## Odorant binding protein c (Obp51a), Drosophila melanogaster

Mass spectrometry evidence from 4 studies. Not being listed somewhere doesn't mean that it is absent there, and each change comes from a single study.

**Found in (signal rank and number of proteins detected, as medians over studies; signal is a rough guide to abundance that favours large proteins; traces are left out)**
  male accessory gland	no. 550 of 1500 (1 study)
  female reproductive tract	no. 640 of 1700 (1 study)
  testis	no. 1700 of 5700 (1 study)

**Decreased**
  mating with iab-6cocu males vs mating with wild-type males — reproductive tract of adult mated female Drosophila melanogaster with ovaries removed — 150x (n=5)
  P. entomophila infection (6 h) vs uninfected — dissected guts of adult male Drosophila melanogaster — 3.3x (n=5)

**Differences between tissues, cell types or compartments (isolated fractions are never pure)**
  jump muscle vs flight muscle — Drosophila melanogaster — 2.9x lower (n=2)